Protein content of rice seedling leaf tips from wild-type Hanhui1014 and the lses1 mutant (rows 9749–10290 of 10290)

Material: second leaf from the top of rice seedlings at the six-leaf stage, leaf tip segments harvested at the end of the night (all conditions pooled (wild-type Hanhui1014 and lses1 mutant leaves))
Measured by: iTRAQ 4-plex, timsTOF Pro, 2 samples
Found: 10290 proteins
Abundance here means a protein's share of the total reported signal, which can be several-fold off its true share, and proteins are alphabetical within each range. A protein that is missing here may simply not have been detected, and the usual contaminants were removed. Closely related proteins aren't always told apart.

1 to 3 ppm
A0A0E0FN05 (Ubiquitin carboxyl-terminal hydrolase)
A0A0E0FP38 (AB hydrolase-1 domain-containing protein)
A0A0E0FS83 (Uncharacterized protein)
A0A0E0FSC3 (Gamma-butyrobetaine hydroxylase-like N-terminal domain-containing protein)
A0A0E0FSW1 (Sugar-phosphatase)
A0A0E0FSW3 (Sugar-phosphatase)
A0A0E0FTL2 (Formamidase)
A0A0E0FU18 (dynamin GTPase)
A0A0E0FWV3 (Chlorophyll a-b binding protein chloroplastic)
A0A0E0G0R0 (Uncharacterized protein)
A0A0E0G162 (RNA helicase)
A0A0E0G1N1 (COX VIIa-like protein)
A0A0E0G1Y8 (Glycosyltransferase 61 catalytic domain-containing protein)
A0A0E0G1Y9 (Glycosyltransferase 61 catalytic domain-containing protein)
A0A0E0G252 (V-type proton ATPase catalytic subunit A)
A0A0E0G4H1 (Clu domain-containing protein)
A0A0E0G537 (Clp ATPase C-terminal domain-containing protein)
A0A0E0G6C8 (Flowering-promoting factor 1-like protein 3)
A0A0E0G827 (non-specific serine/threonine protein kinase)
A0A0E0G8M3 (Photolyase/cryptochrome alpha/beta domain-containing protein)
A0A0E0GAD6 (Legumain prodomain domain-containing protein)
A0A0E0GAG2 (Cytochrome b5 heme-binding domain-containing protein)
A0A0E0GD78 (RRM domain-containing protein)
A0A0E0GG99 (adenylate kinase)
A0A0E0GGX9 (RNA-binding S4 domain-containing protein)
A0A0E0GIE4 (Adenylyl-sulfate kinase)
A0A0E0GIK6 (26S proteasome regulatory subunit RPN7)
A0A0E0GJK8 (Subtilisin-like protease)
A0A0E0GKL3 (Uncharacterized protein)
A0A0E0GKL4 (Uncharacterized protein)
A0A0E0GKL6 (Uncharacterized protein)
A0A0E0GNE7 (SAP domain-containing protein)
A0A0E0GNE8 (SAP domain-containing protein)
A0A0E0GNH0 (Proteasome endopeptidase complex)
A0A0E0GNL2 (Phospholipase D)
A0A0E0GPC4 (uridine nucleosidase)
A0A0E0GPP8 (L-gulonolactone oxidase)
A0A0E0GQE5 (L-2-hydroxyglutarate dehydrogenase, mitochondrial)
A0A0E0GR37 (Cytochrome c assembly protein domain-containing protein)
A0A0E0GTB2 (carboxypeptidase D)
A0A0E0GUY0 (Uncharacterized protein)
A0A0E0GVX7 (soluble epoxide hydrolase)
A0A0E0GYW9 (Uncharacterized protein)
A0A0E0GYX0 (Uncharacterized protein)
A0A0E0GZ11 (Peptidase C1A papain C-terminal domain-containing protein)
A0A0E0H5R8 (YTH domain-containing family protein)
A0A0E0H6S2 (Uncharacterized protein)
A0A0E0HCC8 (Coatomer subunit delta)
A0A0E0HCC9 (Coatomer subunit delta)
A0A0E0HD30 (AMP deaminase)
A0A0E0HD31 (AMP deaminase)
A0A0E0HDL8 (NAC-A/B domain-containing protein)
A0A0E0HG55 (ADP-ribosylation factor)
A0A0E0HG77 (EF-hand domain-containing protein)
A0A0E0HHE5 (Sugar phosphate transporter domain-containing protein)
A0A0E0HK60 (26S proteasome non-ATPase regulatory subunit 2 homolog)
A0A0E0HK61 (26S proteasome non-ATPase regulatory subunit 2 homolog)
A0A0E0HK63 (26S proteasome non-ATPase regulatory subunit 2 homolog)
A0A0E0HKP3 ([phosphatase 2A protein]-leucine-carboxy methyltransferase)
A0A0E0HLD4 (BAH domain-containing protein)
A0A0E0HLD6 (BAH domain-containing protein)
A0A0E0HME3 (Uncharacterized protein)
A0A0E0HMQ6 (Kinesin motor domain-containing protein)
A0A0E0HRW1 (3'(2'),5'-bisphosphate nucleotidase)
A0A0E0HSC7 (ABC transporter domain-containing protein)
A0A0E0HSK7 (EF-hand domain-containing protein)
A0A0E0HSK8 (EF-hand domain-containing protein)
A0A0E0HT90 (phospholipase D)
A0A0E0HT91 (phospholipase D)
A0A0E0HX39 (polyribonucleotide nucleotidyltransferase)
A0A0E0I0X9 (Rho-GAP domain-containing protein)
A0A0E0I125 (ATP synthase subunit delta', mitochondrial)
A0A0E0I255 (UspA domain-containing protein)
A0A0E0I3G1 (UDP-arabinopyranose mutase)
A0A0E0I4X0 (protein-serine/threonine phosphatase)
A0A0E0I4X1 (protein-serine/threonine phosphatase)
A0A0E0I4X2 (protein-serine/threonine phosphatase)
A0A0E0I5L3 (Large ribosomal subunit protein uL15/eL18 domain-containing protein)
A0A0E0I5W9 (EF-hand domain-containing protein)
A0A0E0I628 (AMP deaminase)
A0A0E0I649 (2-oxoglutarate dehydrogenase, mitochondrial)
A0A0E0IBI6 (Aminopeptidase)
A0A0E0IBW3 (Peptidase M41 domain-containing protein)
A0A0E0ICV3 (ATG8-interacting protein 1)
A0A0E0IE74 (BHLH domain-containing protein)
A0A0E0IFQ1 (Peroxisomal ATPase PEX1)
A0A0E0IJ62 (Enoyl reductase (ER) domain-containing protein)
A0A0E0IJ85 (VDE lipocalin domain-containing protein)
A0A0E0IJ86 (VDE lipocalin domain-containing protein)
A0A0E0IKM7 (protein disulfide-isomerase)
A0A0E0IKX6 (J domain-containing protein)
A0A0E0IM08 (Enoyl reductase (ER) domain-containing protein)
A0A0E0IV82 (PROP1-like PPR domain-containing protein)
A0A0E0J5C3 (Uncharacterized protein)
A0A0E0J5C6 (NBS-LRR-like protein)
A0A0E0J9V3 (UDP-glucose 6-dehydrogenase)
A0A0E0JB58 (FAD dependent oxidoreductase domain-containing protein)
A0A0E0JBT3 (adenine phosphoribosyltransferase)
A6N0K0 (Glyceraldehyde-3-phosphate dehydrogenase)
AMPD (Probable AMP deaminase)
ARF (ADP-ribosylation factor 2)
atpB (ATP synthase subunit beta chloroplastic)
B1064G04.13 (Chloroplast processing enzyme-like protein)
B1130E07.9 (Blue copper-binding protein-like)
B7EX82 (Chlorophyll a-b binding protein chloroplastic)
BBa0001L01.8 (Putative NBS-LRR-like protein)
BGLU13 (Beta-glucosidase 13)
CAD8B (Probable cinnamyl alcohol dehydrogenase 8B)
H0103C06.7 (H0103C06.7 protein)
H0410G08.15 (H0410G08.15 protein)
H0702G05.3 (H0702G05.3 protein)
LOC_Os03g14890 (Expressed protein)
LOC_Os03g22010 (Peroxidase 2 putative expressed)
LOC_Os03g38980 (Lysine--tRNA ligase)
LOC_Os03g39610 (Chlorophyll a-b binding protein chloroplastic)
LOC_Os10g32540 (Putative DNA binding domain containing protein)
LOC_Os10g38270 (ATP synthase subunit alpha)
LOC_Os11g03730 (Alpha-L-arabinofuranosidase C-terminus family protein expressed)
LOC_Os12g25700.1 (UDP-glucose 6-dehydrogenase)
LOC_Os12g30540 (Ubiquitin-specific protease 12 putative expressed)
LS (6 7-dimethyl-8-ribityllumazine synthase)
ND1 (Uncharacterized protein)
ndhH (NAD(P)H-quinone oxidoreductase subunit H, chloroplastic)
NL-B (NBS-LRR-like protein B)
OJ1111_H02.6 (Uncharacterized protein)
OJ1124_D06.15 (Uncharacterized protein)
OJ1150_A11.13 (Putative peroxisome biogenesis protein PEX1)
OJ1167_G06.122 (Peroxidase)
OJ1316_A04.115 (Os07g0647500 protein)
OJ1734_E02.18-1 (Os02g0743500 protein)
OJ1753_E03.117 (Putative asparaginyl-tRNA synthetase chloroplast/mitochondrial)
Os01g0143800 (Os01g0143800 protein)
Os01g0595600 (Hydrolase-like)
Os01g0641200 (Os01g0641200 protein)
Os01g0715500 (Os01g0715500 protein)
Os01g0739400 (Os01g0739400 protein)
Os01g0809900 (Dehydrogenase-like protein)
Os01g0813400 (ADP-ribosylation factor 1)
Os01g0945300 (Os01g0945300 protein)
Os02g0103700 (Os02g0103700 protein)
Os02g0146600 (Eukaryotic initiation factor 4A-3)
Os02g0162000 (Os02g0162000 protein)
Os02g0175400 (Os02g0175400 protein)
Os02g0182500 (Proteasome subunit beta)
Os02g0573200 (Cryptochrome 1a)
Os02g0600100 (Os02g0600100 protein)
Os02g0649800 (Os02g0649800 protein)
Os02g0678400 (Os02g0678400 protein)
Os02g0686400 (Os02g0686400 protein)
Os02g0738900 (Os02g0738900 protein)
Os03g0130400 (Probable adenylate kinase 1, chloroplastic)
Os03g0131900 (Probable signal recognition particle 43 kDa protein, chloroplastic)
Os03g0202001 (Adenylyl-sulfate kinase)
Os03g0242900 (Os03g0242900 protein)
Os03g0253800 (Expressed protein)
Os03g0339300 (Os03g0339300 protein)
Os03g0383800 (Os03g0383800 protein)
Os03g0563100 (FAD-binding domain-containing protein putative expressed)
Os03g0586800 (Lysine--tRNA ligase)
Os03g0733400 (Zinc finger BED domain-containing protein RICESLEEPER 2)
Os04g0165300 (OSJNBa0019G23.5 protein)
Os04g0311400 (Os04g0311400 protein)
Os04g0608800 (Os04g0608800 protein)
Os05g0239150 (Zinc finger BED domain-containing protein RICESLEEPER 1)
Os05g0241200 (Os05g0241200 protein)
Os05g0304400 (Guanosine nucleotide diphosphate dissociation inhibitor)
Os05g0489600 (ADP-ribosylation factor 2)
Os06g0140100 (Leucine carboxyl methyltransferase 1 homolog)
Os06g0173100 (Os06g0173100 protein)
Os06g0563300 (Serine/threonine-protein phosphatase 2A 55 kDa regulatory subunit B)
Os07g0485400 (Os07g0485400 protein)
Os07g0558300 (Os07g0558300 protein)
Os07g0646200 (Os07g0646200 protein)
Os07g0676900 (Peroxidase)
Os07g0692900 (Os07g0692900 protein)
Os07g0695800 (Os07g0695800 protein)
Os09g0279500 (Os09g0279500 protein)
Os09g0415800 (ATP-dependent 6-phosphofructokinase)
Os09g0463700 (Os09g0463700 protein)
Os09g0572700 (Os09g0572700 protein)
Os10g0181200 (Os10g0181200 protein)
Os10g0528200 (Glutathione S-transferase GSTU6 putative expressed)
Os11g0164600 (Os11g0164600 protein)
Os11g0215100 (Dirigent protein)
Os12g0291200 (Ribulose bisphosphate carboxylase small chain)
Os12g0561900 (Glycosyltransferase)
Os12g0630500 (Alpha-amylase/trypsin inhibitor putative expressed)
OsCRY1a (Cryptochrome 1a)
OSIGBa0092E01.9 (6 7-dimethyl-8-ribityllumazine synthase)
OSIGBa0106G07.1 (OSIGBa0106G07.1 protein)
OSIGBa0140A01.6 (OSIGBa0140A01.6 protein)
OSIGBa0148D14.11 (OSIGBa0130O15.4 protein)
OsI_00355 (Uncharacterized protein)
OsI_02018 (Uncharacterized protein)
OsI_02374 (Ubiquitin carboxyl-terminal hydrolase)
OsI_02423 (Zinc protease PQQL-like)
OsI_02684 (AB hydrolase-1 domain-containing protein)
OsI_027940 (Uncharacterized protein OsI_027940)
OsI_03508 (Uncharacterized protein)
OsI_03540 (Gamma-butyrobetaine hydroxylase-like N-terminal domain-containing protein)
OsI_04151 (L-2-hydroxyglutarate dehydrogenase, mitochondrial)
OsI_04181 (ADP-ribosylation factor)
OsI_04240 (Non-green plastid inner envelope membrane protein)
OsI_04322 (DUF4005 domain-containing protein)
OsI_05158 (Uncharacterized protein)
OsI_05839 (RNA helicase)
OsI_05956 (Uncharacterized protein)
OsI_06057 (V-type proton ATPase catalytic subunit A)
OsI_06079 (Uncharacterized protein)
OsI_06114 (Proteasome subunit beta)
OsI_06503 (Peroxidase)
OsI_06504 (peroxidase)
OsI_06554 (T-complex protein 1 subunit gamma)
OsI_07114 (Flowering-promoting factor 1-like protein 3)
OsI_07615 (non-specific serine/threonine protein kinase)
OsI_07758 (Photolyase/cryptochrome alpha/beta domain-containing protein)
OsI_08253 (Legumain prodomain domain-containing protein)
OsI_08287 (Cytochrome b5 heme-binding domain-containing protein)
OsI_08745 (Enhancer of mRNA-decapping protein 4 WD40 repeat region domain-containing protein)
OsI_08869 (dynamin GTPase)
OsI_08895 (BAH domain)
OsI_10422 (Adenylyl-sulfate kinase)
OsI_10711 (Uncharacterized protein)
OsI_10791 (Mitochondrial import inner membrane translocase subunit Tim21)
OsI_11358 (HIT domain-containing protein)
OsI_11487 (Peroxidase)
OsI_11882 (Phospholipase D)
OsI_12297 (Glycosyltransferase 61 catalytic domain-containing protein)
OsI_13899 (Uncharacterized protein)
OsI_14032 (EF-hand domain-containing protein)
OsI_14804 (Uncharacterized protein)
OsI_15002 (H(+)/Pi cotransporter)
OsI_15336 (Peptidase C1A papain C-terminal domain-containing protein)
OsI_15552 (Enoyl reductase (ER) domain-containing protein)
OsI_16488 (6 7-dimethyl-8-ribityllumazine synthase)
OsI_17251 (ENTH domain-containing protein)
OsI_17585 (Uncharacterized protein)
OsI_17904 (J domain-containing protein)
OsI_18583 (CBM20 domain-containing protein)
OsI_19118 (Sugar phosphate transporter domain-containing protein)
OsI_19382 (Guanosine nucleotide diphosphate dissociation inhibitor)
OsI_19723 (NAC-A/B domain-containing protein)
OsI_20058 (Uncharacterized protein)
OsI_20417 (ADP-ribosylation factor)
OsI_21566 (Leucine carboxyl methyltransferase 1 homolog)
OsI_22080 (Uncharacterized protein)
OsI_22542 (Peroxidase)
OsI_23387 (EF-hand domain-containing protein)
OsI_23895 (Protein kinase domain-containing protein)
OsI_25114 (pantetheine-phosphate adenylyltransferase)
OsI_26031 (Rho-GAP domain-containing protein)
OsI_26250 (Uncharacterized protein)
OsI_26344 (X8 domain-containing protein)
OsI_26421 (UspA domain-containing protein)
OsI_26462 (Uncharacterized protein)
OsI_26792 (UDP-arabinopyranose mutase)
OsI_27096 (MULE transposase domain-containing protein)
OsI_27104 (Uncharacterized protein)
OsI_27155 (Uncharacterized protein)
OsI_27311 (Large ribosomal subunit protein uL15/eL18 domain-containing protein)
OsI_27324 (Peroxidase)
OsI_27435 (E1 ubiquitin-activating enzyme)
OsI_27440 (AMP deaminase)
OsI_29809 (BHLH domain-containing protein)
OsI_30227 (Peroxisomal ATPase PEX1)
OsI_31170 (glucan endo-1,3-beta-D-glucosidase)
OsI_31293 (cinnamyl-alcohol dehydrogenase)
OsI_31367 (Phosphofructokinase domain-containing protein)
OsI_31602 (protein disulfide-isomerase)
OsI_31680 (J domain-containing protein)
OsI_31935 (Enoyl reductase (ER) domain-containing protein)
OsI_32907 (PROP1-like PPR domain-containing protein)
OsI_34418 (Glutathione S-transferase)
OsI_34798 (NADH dehydrogenase [ubiquinone] 1 alpha subcomplex subunit 12)
OsI_34840 (Peroxidase)
OsI_34967 (non-reducing end alpha-L-arabinofuranosidase)
OsI_37340 (Uncharacterized protein)
OsI_38225 (UDP-glucose 6-dehydrogenase)
OsI_38581 (shikimate dehydrogenase (NADP(+)))
OsI_38729 (Glycosyltransferase)
OSJNBa0042E19.39 (Putative chloroplast RNA processing protein)
OSJNBa0065F09.3 (Phospholipase D)
OSJNBa0095J15.5 (Putative crp1 protein)
OSJNBb0027B08.31 (Hydrolase alpha/beta fold family protein expressed)
OSJNBb0054B09.3 (OSJNBb0054B09.3 protein)
OsJ_02226 (Zinc protease PQQL-like)
OsJ_03247 (Uncharacterized protein)
OsJ_05250 (Uncharacterized protein)
OsJ_05482 (Uncharacterized protein)
OsJ_05637 (Proteasome subunit beta)
OsJ_06335 (Uncharacterized protein)
OsJ_07222 (Photolyase/cryptochrome alpha/beta domain-containing protein)
OsJ_08341 (BAH domain)
OsJ_08984 (Uncharacterized protein)
OsJ_10774 (Peroxidase)
OsJ_11077 (SAP domain-containing protein)
OsJ_11122 (Phospholipase D)
OsJ_12186 (Uncharacterized protein)
OsJ_13213 (soluble epoxide hydrolase)
OsJ_13776 (Uncharacterized protein)
OsJ_14236 (Peptidase C1A papain C-terminal domain-containing protein)
OsJ_14578 (Nodulin-like domain-containing protein)
OsJ_16099 (OSJNBa0060N03.15 protein)
OsJ_16322 (OSJNBb0034I13.3 protein)
OsJ_21706 (EF-hand domain-containing protein)
OsJ_22535 (Uncharacterized protein)
OsJ_23317 (pantetheine-phosphate adenylyltransferase)
OsJ_25354 (MULE transposase domain-containing protein)
OsJ_25365 (Uncharacterized protein)
OsJ_27610 (Glutamate decarboxylase)
OsJ_28250 (Peroxisomal ATPase PEX1)
OsJ_28299 (Protein DETOXIFICATION)
OsJ_29281 (cinnamyl-alcohol dehydrogenase)
OsJ_29589 (protein disulfide-isomerase)
OsJ_32540 (Pyruvate kinase)
OsJ_36512 (Glycosyltransferase)
OsJ_36633 (Mitochondrial import inner membrane translocase subunit Tim21)
OsJ_36960 (Uncharacterized protein)
P0018C07.117 (Os07g0655400 protein)
P0034A04.123 (Os07g0692900 protein)
P0104B02.16-2 (Glutamate decarboxylase)
P0460C04.27-1 (Os01g0833800 protein)
P0471A11.31-1 (Os02g0757900 protein)
P0567H04.13 (Putative 3(2) 5-bisphosphate nucleotidase)
P0616D06.101 (Os07g0613200 protein)
P0618H09.15 (Os07g0674700 protein)
P0638D12.19 (Haloacid dehalogenase-like hydrolase-like)
P0660F12.26 (p0660F12.26 protein)
P0683C09.118 (Auxin-regulated protein-like)
P0684F11.15 (Putative dynamin homolog)
PDIL2-3 (Protein disulfide isomerase-like 2-3)
PHT1-4 (Probable inorganic phosphate transporter 1-4)
PHYC (Phytochrome C)
prx109 (Peroxidase)
prx130 (Peroxidase)
prx135 (Peroxidase)
prx41 (Peroxidase)
Q56UT7 (Blue copper-binding protein)
RAN1 (GTP-binding nuclear protein Ran-1)
REP2 (Asparaginyl endopeptidase Rep2)
rpl32 (50S ribosomal protein L32 chloroplastic)
RPLD4 (Phospholipase D)
SAPK6 (Serine/threonine-protein kinase SAPK6)
SnRK (CAMK like protein)
UGD5 (UDP-glucose 6-dehydrogenase 5)
VDAC4 (Mitochondrial outer membrane protein porin 4)
WSL3 (Chloroplast SAP domain-containing protein)
XAT3 (Alpha-1,3-arabinosyltransferase XAT3)
xd23 (Putative ribosomal protein L32)

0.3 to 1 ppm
A0A067Y3P4 (Disulfide-isomerase)
A0A0E0FKZ2 (UDP-glucuronate decarboxylase)
A0A0E0FR88 (Long-chain-fatty-acid--CoA ligase)
A0A0E0FTG8 (4-coumarate--CoA ligase)
A0A0E0FTG9 (4-coumarate--CoA ligase)
A0A0E0FUV3 (Tryptophan synthase beta chain-like PALP domain-containing protein)
A0A0E0FUV4 (Cysteine synthase)
A0A0E0FVH4 (UDP-glucuronate decarboxylase)
A0A0E0FVX7 (PH domain-containing protein)
A0A0E0FZ88 (Peroxidase)
A0A0E0G033 (Carboxypeptidase)
A0A0E0G0M3 (Uncharacterized protein)
A0A0E0G0M4 (Uncharacterized protein)
A0A0E0G2N4 (sucrose-phosphate synthase)
A0A0E0G4Y9 (40S ribosomal protein S3a)
A0A0E0GDL0 (adenylate kinase)
A0A0E0GDP0 (20 kDa chaperonin, chloroplastic)
A0A0E0GFC7 (Sucrose synthase)
A0A0E0GGB2 (Ubiquitin-like domain-containing protein)
A0A0E0GHT8 (glucan endo-1,3-beta-D-glucosidase)
A0A0E0GLB8 (Lon protease homolog mitochondrial)
A0A0E0GLB9 (Lon protease homolog mitochondrial)
A0A0E0GLC0 (Lon protease homolog)
A0A0E0GSY6 (Protein kinase domain-containing protein)
A0A0E0GWS7 (Glyceraldehyde-3-phosphate dehydrogenase)
A0A0E0GX29 (Histidine kinase/HSP90-like ATPase domain-containing protein)
A0A0E0GY00 (ABC transporter C family member 13)
A0A0E0GZ90 (Importin N-terminal domain-containing protein)
A0A0E0GZ91 (Importin N-terminal domain-containing protein)
A0A0E0H1L9 (PLAT domain-containing protein)
A0A0E0H6D8 (Fibronectin type III-like domain-containing protein)
A0A0E0H9U8 (protein disulfide-isomerase)
A0A0E0H9U9 (protein disulfide-isomerase)
A0A0E0HGC6 (Phosphoglycerate kinase)
A0A0E0HHY1 (glutamate synthase (NADH))
A0A0E0HL15 (Bifunctional inhibitor/plant lipid transfer protein/seed storage helical domain-containing protein)
A0A0E0HLK6 (Serine/threonine-protein phosphatase)
A0A0E0HR37 (Uncharacterized protein)
A0A0E0HVM5 (AAA+ ATPase domain-containing protein)
A0A0E0HW63 (Tetratricopeptide SHNi-TPR domain-containing protein)
A0A0E0I2S4 (Chlorophyll a-b binding protein chloroplastic)
A0A0E0I3Y8 (ATPase F1/V1/A1 complex alpha/beta subunit N-terminal domain-containing protein)
A0A0E0I5K7 (UDP-glucuronate decarboxylase)
A0A0E0I9A4 (Fe2OG dioxygenase domain-containing protein)
A0A0E0IDG8 (GTP cyclohydrolase II)
A0A0E0IM96 (Protein kinase domain-containing protein)
A0A0E0INP4 (Phytocyanin domain-containing protein)
A0A0E0IQ65 (Alanine--tRNA ligase)
A0A0E0IU52 (Nascent polypeptide-associated complex subunit beta)
A0A0E0IUB9 (Uncharacterized protein)
A0A0E0IUQ0 (AB hydrolase-1 domain-containing protein)
A0A0E0IY82 (Protein CLP1 homolog)
A0A0E0IYS7 (non-specific serine/threonine protein kinase)
A0A0E0IYS8 (non-specific serine/threonine protein kinase)
A0A0E0IYW7 (Gnk2-homologous domain-containing protein)
A0A0E0J4U8 (Nascent polypeptide-associated complex subunit beta)
A0A0E0J4V0 (Nascent polypeptide-associated complex subunit beta)
A0A0E0J8T0 (all-trans-nonaprenyl-diphosphate synthase [geranyl-diphosphate specific])
A0A0E0JAB2 (glucan endo-1,3-beta-D-glucosidase)
A0A0E0JBQ8 (Protein transport protein Sec61 subunit beta)
A7J2C3 (Fructose-1 6-bisphosphatase 2)
AGPS1 (Glucose-1-phosphate adenylyltransferase small subunit 1, chloroplastic/amyloplastic)
B0808H03.2 (B0808H03.2 protein)
B1377B10.9 (Os03g0719850 protein)
CBP3 (Serine carboxypeptidase 3)
CPK24 (Calcium-dependent protein kinase 24)
CYP51 (Sterol 14-demethylase)
D3U2H7 (Glucose-1-phosphate adenylyltransferase)
D9J2J5 (Nascent polypeptide-associated complex subunit beta)
H0523F07.8 (H0523F07.8 protein)
J7LG00 (protein disulfide-isomerase)
LOC_Os03g03920 (Ubiquitin family protein expressed)
LOC_Os03g17580 (Os03g0284400 protein)
LOC_Os03g19350 (Lon protease homolog mitochondrial)
LOC_Os10g34180 (Nascent polypeptide-associated complex subunit beta)
LOC_Os12g01260 (Protein transport protein Sec61 subunit beta)
LOC_Os12g10570 (ATP synthase subunit beta)
mrp10 (MRP-like ABC transporter)
OJ1065_B06.19-1 (Chlorophyll a-b binding protein chloroplastic)
OJ1191_A10.120 (Os08g0525700 protein)
OJ1369_G08.10-1 (Os02g0781400 protein)
OJ1369_G08.10-2 (Os02g0781400 protein)
OJ1714_H10.152 (Os07g0162500 protein)
Os01g0550100 (Os01g0550100 protein)
Os01g0681200 (Os01g0681200 protein)
Os01g0814800 (Cysteine synthase)
Os02g0184400 (Os02g0184400 protein)
Os02g0287000 (40S ribosomal protein S3a)
Os02g0778400 (UMP-CMP kinase 4)
Os03g0109600 (Nascent polypeptide-associated complex subunit beta)
Os03g0131300 (Os03g0131300 protein)
Os04g0209300 (OSJNBb0022P19.1 protein)
Os04g0337201 (Os04g0337201 protein)
Os04g0481100 (Os04g0481100 protein)
Os04g0554800 (OSJNBa0010H02.24 protein)
Os04g0630400 (OSJNBa0089N06.22 protein)
Os05g0496200 (Phosphoglycerate kinase)
Os05g0555600 (Glutamate synthase 2 [NADH], chloroplastic)
Os06g0164100 (Serine/threonine-protein phosphatase)
Os06g0484600 (BolA-like)
Os06g0590600 (Os06g0590600 protein)
Os06g0666600 (Glyceraldehyde-3-phosphate dehydrogenase)
Os08g0543600 (Os08g0543600 protein)
Os09g0294000 (Os09g0294000 protein)
Os12g0291400 (Ribulose bisphosphate carboxylase small chain)
OSIGBa0076I14.4 (OSIGBa0076I14.4 protein)
OSIGBa0137O04.8 (OSIGBa0137O04.8 protein)
OsI_00486 (Carboxypeptidase)
OsI_03279 (Long-chain-fatty-acid--CoA ligase)
OsI_04195 (Cysteine synthase)
OsI_05216 (Uridine 5'-monophosphate synthase)
OsI_05317 (Peroxidase)
OsI_05564 (Carboxypeptidase)
OsI_06131 (Sucrose-phosphate synthase)
OsI_06784 (40S ribosomal protein S3a)
OsI_07754 (GTP cyclohydrolase II domain-containing protein)
OsI_09157 (UMP-CMP kinase)
OsI_09178 (20 kDa chaperonin, chloroplastic)
OsI_09683 (Nascent polypeptide-associated complex subunit beta)
OsI_09858 (Uncharacterized protein)
OsI_11235 (Lon protease homolog mitochondrial)
OsI_13316 (Protein kinase domain-containing protein)
OsI_14582 (Histidine kinase/HSP90-like ATPase domain-containing protein)
OsI_14889 (MRP-like ABC transporter)
OsI_15383 (Importin N-terminal domain-containing protein)
OsI_16133 (PLAT domain-containing protein)
OsI_16344 (galactinol--sucrose galactosyltransferase)
OsI_16928 (Bifunctional inhibitor/plant lipid transfer protein/seed storage helical domain-containing protein)
OsI_18529 (protein disulfide-isomerase)
OsI_18533 (Dihydrolipoyl dehydrogenase)
OsI_20922 (glutamate synthase (NADH))
OsI_21641 (DUF1995 domain-containing protein)
OsI_21802 (Serine/threonine-protein phosphatase)
OsI_23010 (Uncharacterized protein)
OsI_23378 (PLAT domain-containing protein)
OsI_23546 (glucan endo-1,3-beta-D-glucosidase)
OsI_24036 (Glyceraldehyde-3-phosphate dehydrogenase)
OsI_26343 (X8 domain-containing protein)
OsI_26600 (Chlorophyll a-b binding protein chloroplastic)
OsI_27304 (UDP-glucuronate decarboxylase)
OsI_28301 (Fe2OG dioxygenase domain-containing protein)
OsI_30116 (DUF7725 domain-containing protein)
OsI_30761 (ACT domain-containing protein)
OsI_32021 (non-specific protein-tyrosine kinase)
OsI_32127 (Uncharacterized protein)
OsI_32489 (Phytocyanin domain-containing protein)
OsI_34071 (Nascent polypeptide-associated complex subunit beta)
OsI_34127 (Uncharacterized protein)
OsI_35067 (2-isopropylmalate synthase)
OsI_35279 (non-specific serine/threonine protein kinase)
OsI_36053 (Gnk2-homologous domain-containing protein)
OSJNBa0008A08.6 (OSJNBa0008A08.6 protein)
OSJNBa0013D02.20 (Putative 50S ribosomal protein L10)
OSJNBa0027H06.1 (OSJNBa0027H06.1 protein)
OSJNBa0036B21.4 (OSJNBa0006M15.20 protein)
OSJNBb0011N17.8 (OSJNBb0011N17.8 protein)
OSJNBb0015D13.18 (OSJNBb0015D13.18 protein)
OSJNBb0043C10.10 (Nascent polypeptide-associated complex subunit beta)
OsJ_00494 (RRM domain-containing protein)
OsJ_02684 (non-specific protein-tyrosine kinase)
OsJ_03210 (Histone-binding protein RBBP4-like N-terminal domain-containing protein)
OsJ_04775 (Uridine 5'-monophosphate synthase)
OsJ_08592 (adenylate kinase)
OsJ_08612 (20 kDa chaperonin, chloroplastic)
OsJ_09122 (Nascent polypeptide-associated complex subunit beta)
OsJ_14311 (Importin N-terminal domain-containing protein)
OsJ_14816 (Uncharacterized protein)
OsJ_15213 (galactinol--sucrose galactosyltransferase)
OsJ_18835 (PWWP domain-containing protein)
OsJ_19492 (glutamate synthase (NADH))
OsJ_19692 (BED-type domain-containing protein)
OsJ_21839 (glucan endo-1,3-beta-D-glucosidase)
OsJ_28148 (DUF7725 domain-containing protein)
OsJ_31927 (Nascent polypeptide-associated complex subunit beta)
OsJ_32134 (Uncharacterized protein)
P0019E03.20-1 (Putative acyl-CoA synthetase)
P0450E05.10 (Putative Pto kinase interactor 1)
P0506B12.41-1 (UDP-glucuronic acid decarboxylase)
P0683F02.4-1 (Os01g0856800 protein)
P93402 (Aspartate kinase-homoserine dehydrogenase)
PDIL2-1 (Protein disulfide isomerase-like 2-1)
prx22 (Peroxidase)
Q84V23 (Lon protease homolog mitochondrial)
RBCS (Ribulose bisphosphate carboxylase small chain)
rpl10 (50S ribosomal protein L10)
rpoB (DNA-directed RNA polymerase subunit beta)
RSk1 (Non-specific serine/threonine protein kinase)
SPS2 (Probable sucrose-phosphate synthase 2)
SPS3 (Probable solanesyl-diphosphate synthase 3, chloroplastic)
UMPS2 (Uridine 5'-monophosphate synthase)
UXS-2 (Os01g0315800 protein)
UXS-4 (Os01g0837300 protein)
UXS-6 (Os07g0674100 protein)